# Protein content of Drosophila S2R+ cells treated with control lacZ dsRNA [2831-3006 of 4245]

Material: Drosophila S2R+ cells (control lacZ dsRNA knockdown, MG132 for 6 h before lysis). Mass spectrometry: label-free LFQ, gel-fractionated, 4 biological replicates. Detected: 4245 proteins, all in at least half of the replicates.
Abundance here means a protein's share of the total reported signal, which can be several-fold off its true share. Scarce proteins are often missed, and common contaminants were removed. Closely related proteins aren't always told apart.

{"gene": "Gorab", "protein": "RAB6-interacting golgin", "share (ppm)": 20}
{"gene": "lig3", "protein": "DNA ligase", "share (ppm)": 20}
{"gene": "GPHR", "protein": "Golgi pH regulator", "share (ppm)": 20}
{"gene": "Dmel\\CG11807", "protein": "SD03973p", "share (ppm)": 20}
{"gene": "e(r)", "protein": "Protein enhancer of rudimentary", "share (ppm)": 20}
{"gene": "ttk", "protein": "Protein tramtrack, beta isoform", "share (ppm)": 20}
{"gene": "sowah", "protein": "LD31582p", "share (ppm)": 20}
{"gene": "Dmel\\CG8460", "protein": "Chitinase domain-containing protein 1", "share (ppm)": 20}
{"gene": "CG5515-RA", "protein": "CG5515, isoform A", "share (ppm)": 19}
{"gene": "Arfip", "protein": "Arfaptin", "share (ppm)": 19}
{"gene": "GH20028p", "protein": "NFX1-type zinc finger-containing protein 1", "share (ppm)": 19}
{"gene": "CG1227", "protein": "CG1227, isoform A", "share (ppm)": 19}
{"gene": "Dmel\\CG3061", "protein": "RH07106p", "share (ppm)": 19}
{"gene": "slmb", "protein": "LD08669p", "share (ppm)": 19}
{"gene": "MRG15", "protein": "NuA4 complex subunit EAF3 homolog", "share (ppm)": 19}
{"gene": "RasGAP1", "protein": "GTPase-activating protein", "share (ppm)": 19}
{"gene": "Dmel\\CG44242", "protein": "GM12693p", "share (ppm)": 19}
{"gene": "Dmel\\CG11920", "protein": "FI08810p", "share (ppm)": 19}
{"gene": "Moca-cyp", "protein": "Moca-cyp, isoform A", "share (ppm)": 19}
{"gene": "Cdc23", "protein": "Cell division cycle 23 ortholog, isoform A", "share (ppm)": 19}
{"gene": "Dmel\\CG16953", "protein": "GH12359p", "share (ppm)": 19}
{"gene": "RNaseX25", "protein": "Ribonuclease X25", "share (ppm)": 19}
{"gene": "GstE8", "protein": "Glutathione S transferase E8, isoform A", "share (ppm)": 19}
{"gene": "Dmel\\CG9257", "protein": "Malectin domain-containing protein", "share (ppm)": 19}
{"gene": "CG3091", "protein": "CG3091, isoform A", "share (ppm)": 19}
{"gene": "Dbp21E2", "protein": "DEAD box protein 21E2", "share (ppm)": 19}
{"gene": "ix", "protein": "Mediator of RNA polymerase II transcription subunit 29", "share (ppm)": 19}
{"gene": "CG43313", "protein": "Hexosyltransferase", "share (ppm)": 19}
{"gene": "CG1572", "protein": "CG1572, isoform A", "share (ppm)": 19}
{"gene": "CG16917", "protein": "RE10350p", "share (ppm)": 19}
{"gene": "PIG-N", "protein": "GPI ethanolamine phosphate transferase 1", "share (ppm)": 19}
{"gene": "Dmel\\CG33217", "protein": "RE15216p", "share (ppm)": 19}
{"gene": "CG9044", "protein": "CG9044, isoform B", "share (ppm)": 19}
{"gene": "CG7845", "protein": "CG7845, isoform A", "share (ppm)": 19}
{"gene": "Psn", "protein": "Presenilin homolog", "share (ppm)": 19}
{"gene": "veli", "protein": "Protein lin-7 homolog", "share (ppm)": 19}
{"gene": "CG5903", "protein": "MICOS complex subunit", "share (ppm)": 19}
{"gene": "l(3)mbt", "protein": "LD05287p", "share (ppm)": 19}
{"gene": "Ctns", "protein": "Cystinosin", "share (ppm)": 18}
{"gene": "SWIP", "protein": "WASH complex subunit 4", "share (ppm)": 18}
{"gene": "Cdk9", "protein": "Cyclin-dependent kinase 9", "share (ppm)": 18}
{"gene": "Sce", "protein": "E3 ubiquitin-protein ligase RING1", "share (ppm)": 18}
{"gene": "mv", "protein": "Lysosomal-trafficking regulator", "share (ppm)": 18}
{"gene": "FBgn 32517", "protein": "Uncharacterized protein", "share (ppm)": 18}
{"gene": "plx", "protein": "Pollux, isoform F", "share (ppm)": 18}
{"gene": "Irc", "protein": "GH11385p", "share (ppm)": 18}
{"gene": "Grip163", "protein": "Grip163", "share (ppm)": 18}
{"gene": "Polr3F", "protein": "DNA-directed RNA polymerase III subunit RPC6", "share (ppm)": 18}
{"gene": "CG12320", "protein": "Protein AAR2 homolog", "share (ppm)": 18}
{"gene": "MED6", "protein": "Mediator of RNA polymerase II transcription subunit 6", "share (ppm)": 18}
{"gene": "Trm7-32", "protein": "tRNA (cytidine(32)-2'-O)-methyltransferase", "share (ppm)": 18}
{"gene": "CG7668-RA", "protein": "CG7668, isoform A", "share (ppm)": 18}
{"gene": "vtd", "protein": "FI11703p", "share (ppm)": 18}
{"gene": "CG1109", "protein": "CG1109, isoform A", "share (ppm)": 18}
{"gene": "aur", "protein": "Aurora A", "share (ppm)": 18}
{"gene": "Rbm13", "protein": "Protein MAK16 homolog", "share (ppm)": 18}
{"gene": "cg6961", "protein": "LD35981p", "share (ppm)": 18}
{"gene": "beag", "protein": "Beag", "share (ppm)": 18}
{"gene": "RhoGAP19D", "protein": "Rho GTPase activating protein at 19D, isoform B", "share (ppm)": 18}
{"gene": "CG10517", "protein": "Terminal ADP-ribose protein glycohydrolase 2, isoform C", "share (ppm)": 18}
{"gene": "CRMP", "protein": "dihydropyrimidinase", "share (ppm)": 18}
{"gene": "bug", "protein": "Bunker gear", "share (ppm)": 18}
{"gene": "ArgRS-m", "protein": "Probable arginine--tRNA ligase, mitochondrial", "share (ppm)": 18}
{"gene": "key", "protein": "NF-kappa-B essential modulator", "share (ppm)": 18}
{"gene": "Pdk", "protein": "[Pyruvate dehydrogenase (acetyl-transferring)] kinase, mitochondrial", "share (ppm)": 18}
{"gene": "MED15", "protein": "Mediator of RNA polymerase II transcription subunit 15", "share (ppm)": 18}
{"gene": "dl", "protein": "Embryonic polarity protein dorsal", "share (ppm)": 18}
{"gene": "Dmel\\CG3040", "protein": "GM01152p", "share (ppm)": 18}
{"gene": "caz", "protein": "RNA-binding protein cabeza", "share (ppm)": 18}
{"gene": "CG31759", "protein": "2',5'-phosphodiesterase 12", "share (ppm)": 18}
{"gene": "anon-WO0140519.201", "protein": "LD40944p", "share (ppm)": 18}
{"gene": "TfIIFalpha", "protein": "General transcription factor IIF subunit 1", "share (ppm)": 18}
{"gene": "SLIRP1", "protein": "SRA stem-loop interacting RNA binding protein 1, isoform A", "share (ppm)": 18}
{"gene": "bin3", "protein": "7SK snRNA methylphosphate capping enzyme bin3", "share (ppm)": 18}
{"gene": "mindy3", "protein": "Ubiquitin carboxyl-terminal hydrolase MINDY-3 homolog", "share (ppm)": 18}
{"gene": "ball", "protein": "Nucleosomal histone kinase 1", "share (ppm)": 18}
{"gene": "Pi3K59F", "protein": "Phosphatidylinositol 3-kinase", "share (ppm)": 18}
{"gene": "PolD2", "protein": "DNA polymerase delta subunit 2", "share (ppm)": 18}
{"gene": "Tmem126", "protein": "Transmembrane protein 126", "share (ppm)": 18}
{"gene": "CG5919", "protein": "CG5919 protein", "share (ppm)": 17}
{"gene": "Snap24", "protein": "Synaptosomal-associated protein", "share (ppm)": 17}
{"gene": "NC2beta", "protein": "Protein Dr1", "share (ppm)": 17}
{"gene": "CG8950", "protein": "CG8950, isoform A", "share (ppm)": 17}
{"gene": "Spn88Ea", "protein": "Serine protease inhibitor 88Ea", "share (ppm)": 17}
{"gene": "Mettl14", "protein": "N(6)-adenosine-methyltransferase non-catalytic subunit METTL14", "share (ppm)": 17}
{"gene": "GC1", "protein": "Glutamate carrier 1, isoform A", "share (ppm)": 17}
{"gene": "Evi5", "protein": "Ecotropic viral integration site 5 ortholog", "share (ppm)": 17}
{"gene": "Rpp30", "protein": "GH06023p", "share (ppm)": 17}
{"gene": "Kcmf1", "protein": "E3 ubiquitin-protein ligase Kcmf1", "share (ppm)": 17}
{"gene": "Fdx2", "protein": "Adrenodoxin-like protein 2, mitochondrial", "share (ppm)": 17}
{"gene": "crol", "protein": "Crooked legs, isoform F", "share (ppm)": 17}
{"gene": "Vps16B", "protein": "Vacuolar protein sorting-associated protein 16B", "share (ppm)": 17}
{"gene": "Nadsyn", "protein": "Glutamine-dependent NAD(+) synthetase", "share (ppm)": 17}
{"gene": "BEST:LD29214", "protein": "ADD domain-containing protein 1, isoform A", "share (ppm)": 17}
{"gene": "CG8379-RB", "protein": "CG8379, isoform A", "share (ppm)": 17}
{"gene": "FLASH", "protein": "FLASH ortholog, isoform A", "share (ppm)": 17}
{"gene": "ABCB7", "protein": "ABCB7, isoform B", "share (ppm)": 17}
{"gene": "norpA", "protein": "1-phosphatidylinositol 4,5-bisphosphate phosphodiesterase", "share (ppm)": 17}
{"gene": "Gle1", "protein": "mRNA export factor Gle1", "share (ppm)": 17}
{"gene": "Dmel\\CG3335", "protein": "RRM domain-containing protein", "share (ppm)": 17}
{"gene": "Bx42", "protein": "Puff-specific protein Bx42", "share (ppm)": 17}
{"gene": "Dmel\\CG17249", "protein": "LD14179p", "share (ppm)": 17}
{"gene": "Taf5", "protein": "Transcription initiation factor TFIID subunit 5", "share (ppm)": 17}
{"gene": "CG30381", "protein": "Phosphatidylinositol-glycan biosynthesis class X protein", "share (ppm)": 17}
{"gene": "CG5514-RA", "protein": "CG5514, isoform A", "share (ppm)": 17}
{"gene": "Mesh1", "protein": "Guanosine-3',5'-bis(diphosphate) 3'-pyrophosphohydrolase MESH1", "share (ppm)": 17}
{"gene": "PIG-G", "protein": "FI19823p1", "share (ppm)": 17}
{"gene": "Mes2", "protein": "Mesoderm-expressed 2, isoform B", "share (ppm)": 17}
{"gene": "YME1L", "protein": "ATP-dependent zinc metalloprotease YME1L", "share (ppm)": 17}
{"gene": "muskelin", "protein": "FI21269p1", "share (ppm)": 17}
{"gene": "e(y)3", "protein": "Supporter of activation of yellow protein", "share (ppm)": 17}
{"gene": "scramb2", "protein": "Phospholipid scramblase", "share (ppm)": 17}
{"gene": "Coa7", "protein": "Cytochrome c oxidase assembly factor 7 homolog", "share (ppm)": 17}
{"gene": "EMC5", "protein": "Membrane magnesium transporter", "share (ppm)": 17}
{"gene": "Nelf-A", "protein": "Negative elongation factor A", "share (ppm)": 17}
{"gene": "Dmel\\CG18528", "protein": "RE57978p", "share (ppm)": 17}
{"gene": "Marf", "protein": "Transmembrane GTPase Marf", "share (ppm)": 17}
{"gene": "Sou", "protein": "GH10162p", "share (ppm)": 17}
{"gene": "pps", "protein": "Protein partner of snf, isoform A", "share (ppm)": 17}
{"gene": "Rrp42", "protein": "Ribosomal RNA-processing protein 42", "share (ppm)": 17}
{"gene": "Unc-76", "protein": "LD08195p", "share (ppm)": 17}
{"gene": "JMJD5", "protein": "Jumonji C domain-containing protein 5", "share (ppm)": 17}
{"gene": "su(sable)", "protein": "Protein suppressor of sable", "share (ppm)": 17}
{"gene": "brun", "protein": "Protein brunelleschi", "share (ppm)": 17}
{"gene": "Dmel\\CG16903", "protein": "LD24704p", "share (ppm)": 17}
{"gene": "mge", "protein": "Mitochondrial import receptor subunit TOM22 homolog", "share (ppm)": 17}
{"gene": "crp", "protein": "Activator protein 4", "share (ppm)": 17}
{"gene": "CG11007", "protein": "Thioredoxin-related transmembrane protein 2 homolog", "share (ppm)": 17}
{"gene": "Nnp-1", "protein": "Ribosomal RNA processing protein 1 homolog", "share (ppm)": 17}
{"gene": "His3", "protein": "Histone H3", "share (ppm)": 16}
{"gene": "Dmel\\CG14985", "protein": "FI11682p", "share (ppm)": 16}
{"gene": "Vps13B", "protein": "Vacuolar protein sorting 13B, isoform A", "share (ppm)": 16}
{"gene": "Rint1", "protein": "RINT1-like protein", "share (ppm)": 16}
{"gene": "Bet3", "protein": "BET3 ortholog", "share (ppm)": 16}
{"gene": "Cip4", "protein": "Cdc42-interacting protein 4, isoform J", "share (ppm)": 16}
{"gene": "CG6983", "protein": "CG6983, isoform A", "share (ppm)": 16}
{"gene": "CG2186", "protein": "CG2186, isoform A", "share (ppm)": 16}
{"gene": "Ctl2", "protein": "Choline transporter-like 2", "share (ppm)": 16}
{"gene": "CDase", "protein": "Neutral ceramidase", "share (ppm)": 16}
{"gene": "JMJD6", "protein": "Bifunctional arginine demethylase and lysyl-hydroxylase JMJD6", "share (ppm)": 16}
{"gene": "Trmt10A", "protein": "tRNA (guanine(9)-N(1))-methyltransferase Trmt10A", "share (ppm)": 16}
{"gene": "coil", "protein": "Coilin", "share (ppm)": 16}
{"gene": "Tango14", "protein": "ditrans,polycis-polyprenyl diphosphate synthase [(2E,6E)-farnesyldiphosphate specific]", "share (ppm)": 16}
{"gene": "sip1", "protein": "Septin-interacting protein 1", "share (ppm)": 16}
{"gene": "IntS12", "protein": "Integrator complex subunit 12", "share (ppm)": 16}
{"gene": "mtm", "protein": "phosphatidylinositol-3,5-bisphosphate 3-phosphatase", "share (ppm)": 16}
{"gene": "mei-41", "protein": "Serine/threonine-protein kinase ATR", "share (ppm)": 16}
{"gene": "vito", "protein": "Nucleolar protein 12", "share (ppm)": 16}
{"gene": "CG17683", "protein": "Probable cytosolic Fe-S cluster assembly factor CG17683", "share (ppm)": 16}
{"gene": "Dic1", "protein": "BcDNA.GH02431", "share (ppm)": 16}
{"gene": "Fit1", "protein": "Unc-112-related protein", "share (ppm)": 16}
{"gene": "TfIIA-L", "protein": "Transcription initiation factor IIA subunit 1", "share (ppm)": 16}
{"gene": "HERC2", "protein": "Probable E3 ubiquitin-protein ligase HERC2", "share (ppm)": 16}
{"gene": "Rev1", "protein": "DNA repair protein Rev1", "share (ppm)": 16}
{"gene": "Spf30", "protein": "Survival of motor neuron-related-splicing factor 30", "share (ppm)": 16}
{"gene": "enok", "protein": "Histone acetyltransferase", "share (ppm)": 16}
{"gene": "cact", "protein": "NF-kappa-B inhibitor cactus", "share (ppm)": 16}
{"gene": "BcDNA.GH08385", "protein": "BcDNA.GH08385", "share (ppm)": 16}
{"gene": "indra", "protein": "Zinc finger protein indra", "share (ppm)": 16}
{"gene": "Coq3", "protein": "Ubiquinone biosynthesis O-methyltransferase, mitochondrial", "share (ppm)": 16}
{"gene": "CG5618", "protein": "CG5618, isoform A", "share (ppm)": 16}
{"gene": "Bulli", "protein": "Regulator of MON1-CCZ1 complex", "share (ppm)": 16}
{"gene": "Ctu2", "protein": "Cytoplasmic tRNA 2-thiolation protein 2", "share (ppm)": 16}
{"gene": "M1BP", "protein": "LD30467p", "share (ppm)": 16}
{"gene": "Pdp", "protein": "GM14286p", "share (ppm)": 16}
{"gene": "Dmel\\CG9344", "protein": "U6 snRNA-associated Sm-like protein LSm6", "share (ppm)": 16}
{"gene": "Vps39", "protein": "Vacuolar protein sorting-associated protein 39 homolog", "share (ppm)": 16}
{"gene": "egr", "protein": "Tumor necrosis factor family member eiger", "share (ppm)": 16}
{"gene": "CG4622", "protein": "Zinc finger CCHC domain-containing protein 8 homolog", "share (ppm)": 16}
{"gene": "p120ctn", "protein": "Adherens junction protein p120", "share (ppm)": 16}
{"gene": "Dmel\\CG31717", "protein": "AT30094p", "share (ppm)": 16}
{"gene": "mio", "protein": "GATOR2 complex protein Mio", "share (ppm)": 16}
{"gene": "Naa30A", "protein": "N-alpha-acetyltransferase 30A", "share (ppm)": 16}
{"gene": "Sirt2", "protein": "NAD-dependent protein deacetylase Sirt2", "share (ppm)": 16}
{"gene": "Best1", "protein": "Bestrophin 1", "share (ppm)": 16}
{"gene": "heph", "protein": "Hephaestus", "share (ppm)": 16}